**Protein content of immunodepleted blood serum from human patients with moderate acute respiratory distress syndrome [1-188 of 566]**

Serum was collected from adults with moderate acute respiratory distress syndrome (ARDS), a form of acute lung injury in which inflammation makes the lung's capillaries leak fluid into the air spaces. Before analysis, the 14 most abundant serum proteins were removed with an antibody column. These include albumin, immunoglobulins, transferrin, haptoglobin, alpha-1-antitrypsin, apolipoprotein A-I and alpha-2-macroglobulin. Removing them lets less abundant proteins be measured, so the ranking reflects what is left after depletion rather than natural serum concentrations.

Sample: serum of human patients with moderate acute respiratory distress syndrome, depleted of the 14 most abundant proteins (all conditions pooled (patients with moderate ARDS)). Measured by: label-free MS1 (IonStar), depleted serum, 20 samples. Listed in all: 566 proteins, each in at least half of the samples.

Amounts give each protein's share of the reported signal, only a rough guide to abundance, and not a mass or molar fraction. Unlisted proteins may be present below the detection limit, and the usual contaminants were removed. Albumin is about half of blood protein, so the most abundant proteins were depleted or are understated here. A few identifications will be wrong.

HPX (Hemopexin) [P02790]: 8.6%; C4B (Complement C4-B) [P0C0L5]: 7.2%; C4A (Complement C4-A) [P0C0L4]: 7.1%; APOB (Apolipoprotein B-100) [P04114]: 6.7%; CP (Ceruloplasmin) [P00450]: 5.1%; HP (Haptoglobin) [P00738]: 4.6%; CFH (Complement factor H) [P08603]: 4.3%; GC (Vitamin D-binding protein) [P02774]: 3.7%; APOH (Beta-2-glycoprotein 1) [P02749]: 2.6%; TF (Serotransferrin) [P02787]: 2.5%; PLG (Plasminogen) [P00747]: 2.4%; CFB (Complement factor B) [P00751]: 2.4%; SERPINA1 (Alpha-1-antitrypsin) [P01009]: 2.3%; KNG1 (Kininogen-1) [P01042]: 2.1%; SERPINA3 (Alpha-1-antichymotrypsin) [P01011]: 1.9%; ITIH1 (Inter-alpha-trypsin inhibitor heavy chain H1) [P19827]: 1.8%; ITIH4 (Inter-alpha-trypsin inhibitor heavy chain H4) [Q14624]: 1.6%; A1BG (Alpha-1B-glycoprotein) [P04217]: 1.6%; SERPING1 (Plasma protease C1 inhibitor) [P05155]: 1.6%; F2 (Prothrombin) [P00734]: 1.6%; APOA4 (Apolipoprotein A-IV) [P06727]: 1.6%; ITIH2 (Inter-alpha-trypsin inhibitor heavy chain H2) [P19823]: 1.5%; AHSG (Alpha-2-HS-glycoprotein) [P02765]: 1.4%; APOA1 (Apolipoprotein A-I) [P02647]: 1.2%; HPR (Haptoglobin-related protein) [P00739]: 1.1%; SERPINC1 (Antithrombin-III) [P01008]: 1.1%; AMBP (Protein AMBP) [P02760]: 1%.
GSN (Gelsolin) [P06396]: 0.91%; HRG (Histidine-rich glycoprotein) [P04196]: 0.77%; C5 (Complement C5) [P01031]: 0.7%; AZGP1 (Zinc-alpha-2-glycoprotein) [P25311]: 0.64%; C9 (Complement component C9) [P02748]: 0.63%; A2M (Alpha-2-macroglobulin) [P01023]: 0.61%; VTN (Vitronectin) [P04004]: 0.54%; SERPIND1 (Heparin cofactor 2) [P05546]: 0.51%; AFM (Afamin) [P43652]: 0.49%; FN1 (Fibronectin) [P02751]: 0.47%; C4BPA (C4b-binding protein alpha chain) [P04003]: 0.44%; C1R (Complement C1r subcomponent) [P00736]: 0.42%; C7 (Complement component C7) [P10643]: 0.4%; AGT (Angiotensinogen) [P01019]: 0.39%; APCS (Serum amyloid P-component) [P02743]: 0.37%; ORM1 (Alpha-1-acid glycoprotein 1) [P02763]: 0.37%; CLU (Clusterin) [P10909]: 0.37%; C6 (Complement component C6) [P13671]: 0.36%; CFI (Complement factor I) [P05156]: 0.35%; PGLYRP2 (N-acetylmuramoyl-L-alanine amidase) [Q96PD5]: 0.33%; C1S (Complement C1s subcomponent) [P09871]: 0.32%; RBP4 (Retinol-binding protein 4) [P02753]: 0.32%; F12 (Coagulation factor XII) [P00748]: 0.3%; SERPINA4 (Kallistatin) [P29622]: 0.27%; C2 (Complement C2) [P06681]: 0.25%; CFHR1 (Complement factor H-related protein 1) [Q03591]: 0.24%; SERPINF2 (Alpha-2-antiplasmin) [P08697]: 0.24%.
APOE (Apolipoprotein E) [P02649]: 0.22%; ITIH3 (Inter-alpha-trypsin inhibitor heavy chain H3) [Q06033]: 0.22%; KLKB1 (Plasma kallikrein) [P03952]: 0.21%; HBB (Hemoglobin subunit beta) [P68871]: 0.21%; PPBP (Platelet basic protein) [P02775]: 0.2%; C8G (Complement component C8 gamma chain) [P07360]: 0.19%; C8B (Complement component C8 beta chain) [P07358]: 0.19%; SERPINF1 (Pigment epithelium-derived factor) [P36955]: 0.19%; LUM (Lumican) [P51884]: 0.18%; C3 (Complement C3) [P01024]: 0.18%; C1QB (Complement C1q subcomponent subunit B) [P02746]: 0.18%; SERPINA6 (Corticosteroid-binding globulin) [P08185]: 0.17%; ORM2 (Alpha-1-acid glycoprotein 2) [P19652]: 0.15%; LRG1 (Leucine-rich alpha-2-glycoprotein) [P02750]: 0.15%; C8A (Complement component C8 alpha chain) [P07357]: 0.15%; C1QC (Complement C1q subcomponent subunit C) [P02747]: 0.13%; CPN2 (Carboxypeptidase N subunit 2) [P22792]: 0.13%; F13B (Coagulation factor XIII B chain) [P05160]: 0.13%; HABP2 (Factor VII-activating protease) [Q14520]: 0.12%; HBA1 (Hemoglobin subunit alpha) [P69905]: 0.12%; SERPINA7 (Thyroxine-binding globulin) [P05543]: 0.12%; PROS1 (Vitamin K-dependent protein S) [P07225]: 0.11%; IGFALS (Insulin-like growth factor-binding protein complex acid labile subunit) [P35858]: 0.11%; FGA (Fibrinogen alpha chain) [P02671]: 0.1%; F10 (Coagulation factor X) [P00742]: 0.094%; IGHG3 (Immunoglobulin heavy constant gamma 3) [P01860]: 0.091%; ATRN (Attractin) [O75882]: 0.09%.
PZP (Pregnancy zone protein) [P20742]: 0.089%; HBD (Hemoglobin subunit delta) [P02042]: 0.088%; CLEC3B (Tetranectin) [P05452]: 0.079%; CPN1 (Carboxypeptidase N catalytic chain) [P15169]: 0.077%; APOA2 (Apolipoprotein A-II) [P02652]: 0.076%; FCGBP (IgGFc-binding protein) [Q9Y6R7]: 0.076%; F5 (Coagulation factor V) [P12259]: 0.075%; APOC3 (Apolipoprotein C-III) [P02656]: 0.075%; THBS1 (Thrombospondin-1) [P07996]: 0.074%; CPB2 (Carboxypeptidase B2) [Q96IY4]: 0.061%; MST1 (Hepatocyte growth factor-like protein) [P26927]: 0.056%; GPX3 (Glutathione peroxidase 3) [P22352]: 0.056%; CNDP1 (Beta-Ala-His dipeptidase) [Q96KN2]: 0.054%; CFHR2 (Complement factor H-related protein 2) [P36980]: 0.046%; CFHR3 (Complement factor H-related protein 3) [Q02985]: 0.043%; IGHM (Immunoglobulin heavy constant mu) [P01871]: 0.042%; APOC1 (Apolipoprotein C-I) [P02654]: 0.042%; VWF (von Willebrand factor) [P04275]: 0.041%; FCN3 (Ficolin-3) [O75636]: 0.041%; CFD (Complement factor D) [P00746]: 0.038%; SERPINA10 (Protein Z-dependent protease inhibitor) [Q9UK55]: 0.038%; SERPINA5 (Plasma serine protease inhibitor) [P05154]: 0.038%; LGALS3BP (Galectin-3-binding protein) [Q08380]: 0.038%; MASP1 (Mannan-binding lectin serine protease 1) [P48740]: 0.037%; APOC2 (Apolipoprotein C-II) [P02655]: 0.035%; APOD (Apolipoprotein D) [P05090]: 0.034%; IGKC (Immunoglobulin kappa constant) [P01834]: 0.034%.
P0DOX6 (Immunoglobulin mu heavy chain): 0.032%; IGLC2 (Immunoglobulin lambda constant 2) [P0DOY2]: 0.032%; ECM1 (Extracellular matrix protein 1) [Q16610]: 0.031%; HGFAC (Hepatocyte growth factor activator serine protease) [Q04756]: 0.03%; IGHD (Immunoglobulin heavy constant delta) [P01880]: 0.03%; IGLC6 (Immunoglobulin lambda constant 6) [P0CF74]: 0.03%; F9 (Coagulation factor IX) [P00740]: 0.03%; P0DOX3 (Immunoglobulin delta heavy chain): 0.029%; CD14 (Monocyte differentiation antigen CD14) [P08571]: 0.029%; IGHA1 (Immunoglobulin heavy constant alpha 1) [P01876]: 0.028%; BCHE (Cholinesterase) [P06276]: 0.028%; LPA (Apolipoprotein(a)) [P08519]: 0.027%; IGLC7 (Immunoglobulin lambda constant 7) [A0M8Q6]: 0.027%; HBG2 (Hemoglobin subunit gamma-2) [P69892]: 0.027%; HBG1 (Hemoglobin subunit gamma-1) [P69891]: 0.027%; CA1 (Carbonic anhydrase 1) [P00915]: 0.026%; PRG4 (Proteoglycan 4) [Q92954]: 0.026%; BTD (Biotinidase) [P43251]: 0.026%; FETUB (Fetuin-B) [Q9UGM5]: 0.026%; SHBG (Sex hormone-binding globulin) [P04278]: 0.026%; C1RL (Complement C1r subcomponent-like protein) [Q9NZP8]: 0.025%; PON1 (Serum paraoxonase/arylesterase 1) [P27169]: 0.025%; QSOX1 (Sulfhydryl oxidase 1) [O00391]: 0.023%; MST1L (Putative macrophage stimulating 1-like protein) [Q2TV78]: 0.023%; F11 (Coagulation factor XI) [P03951]: 0.023%; P0DOX5 (Immunoglobulin gamma-1 heavy chain): 0.023%; IGHG1 (Immunoglobulin heavy constant gamma 1) [P01857]: 0.023%.
CD5L (CD5 antigen-like) [O43866]: 0.022%; IGHG4 (Immunoglobulin heavy constant gamma 4) [P01861]: 0.022%; SPARC (SPARC) [P09486]: 0.021%; CRP (C-reactive protein) [P02741]: 0.021%; GPLD1 (Phosphatidylinositol-glycan-specific phospholipase D) [P80108]: 0.021%; PLGLB1 (Plasminogen-like protein B) [Q02325]: 0.021%; IGHG2 (Immunoglobulin heavy constant gamma 2) [P01859]: 0.02%; CFHR5 (Complement factor H-related protein 5) [Q9BXR6]: 0.02%; PROC (Vitamin K-dependent protein C) [P04070]: 0.02%; IGFBP3 (Insulin-like growth factor-binding protein 3) [P17936]: 0.019%; COMP (Cartilage oligomeric matrix protein) [P49747]: 0.019%; SELENOP (Selenoprotein P) [P49908]: 0.019%; LBP (Lipopolysaccharide-binding protein) [P18428]: 0.019%; IGLL5 (Immunoglobulin lambda-like polypeptide 5) [B9A064]: 0.018%; IGLC1 (Immunoglobulin lambda constant 1) [P0CG04]: 0.018%; ERAP1 (Endoplasmic reticulum aminopeptidase 1) [Q9NZ08]: 0.017%; CFP (Properdin) [P27918]: 0.017%; SAA4 (Serum amyloid A-4 protein) [P35542]: 0.016%; CST3 (Cystatin-C) [P01034]: 0.016%; ACTB (Actin, cytoplasmic 1) [P60709]: 0.016%; ACTG1 (Actin, cytoplasmic 2) [P63261]: 0.015%; C4BPB (C4b-binding protein beta chain) [P20851]: 0.015%; P0DOX7 (Immunoglobulin kappa light chain): 0.014%; P0DOX2 (Immunoglobulin alpha-2 heavy chain): 0.014%; IGHA2 (Immunoglobulin heavy constant alpha 2) [P01877]: 0.013%; DBH (Dopamine beta-hydroxylase) [P09172]: 0.013%; FBLN1 (Fibulin-1) [P23142]: 0.013%.
LYZ (Lysozyme C) [P61626]: 0.013%; TGFBI (Transforming growth factor-beta-induced protein ig-h3) [Q15582]: 0.012%; PF4 (Platelet factor 4) [P02776]: 0.012%; APOC4 (Apolipoprotein C-IV) [P55056]: 0.011%; LTF (Lactotransferrin) [P02788]: 0.011%; LCP1 (Plastin-2) [P13796]: 0.01%; CDH5 (Cadherin-5) [P33151]: 0.01%; C1QA (Complement C1q subcomponent subunit A) [P02745]: 0.0096%; APOL1 (Apolipoprotein L1) [O14791]: 0.0092%; CHL1 (Neural cell adhesion molecule L1-like protein) [O00533]: 0.0089%; OLFM1 (Noelin) [Q99784]: 0.0088%; ALB (Albumin) [P02768]: 0.0087%; PI16 (Peptidase inhibitor 16) [Q6UXB8]: 0.0086%; GP5 (Platelet glycoprotein V) [P40197]: 0.0084%; MCAM (Cell surface glycoprotein MUC18) [P43121]: 0.0082%; SELL (L-selectin) [P14151]: 0.0082%; F7 (Coagulation factor VII) [P08709]: 0.0082%; PF4V1 (Platelet factor 4 variant) [P10720]: 0.0082%; PROZ (Vitamin K-dependent protein Z) [P22891]: 0.0082%; MBL2 (Mannose-binding protein C) [P11226]: 0.0078%; TTR (Transthyretin) [P02766]: 0.0076%; PCSK9 (Proprotein convertase subtilisin/kexin type 9) [Q8NBP7]: 0.0074%; GP1BA (Platelet glycoprotein Ib alpha chain) [P07359]: 0.0074%; ACTA1 (Actin, alpha skeletal muscle) [P68133]: 0.0074%; HSPA5 (Endoplasmic reticulum chaperone BiP) [P11021]: 0.0073%; CACNA2D1 (Voltage-dependent calcium channel subunit alpha-2/delta-1) [P54289]: 0.0073%.

Hemopexin, complement C4, apolipoprotein B-100 and ceruloplasmin lead the list, which is typical of serum once its dominant proteins have been removed. Haptoglobin, transferrin, alpha-1-antitrypsin and apolipoprotein A-I still appear as residues that escaped depletion, so their positions understate their true abundance in blood. Cellular proteins such as BiP, profilin-1, phosphoglycerate kinase 1 and tubulin sit far down the list, consistent with small amounts released from cells. Values are each protein's share of the total measured signal, not absolute concentrations.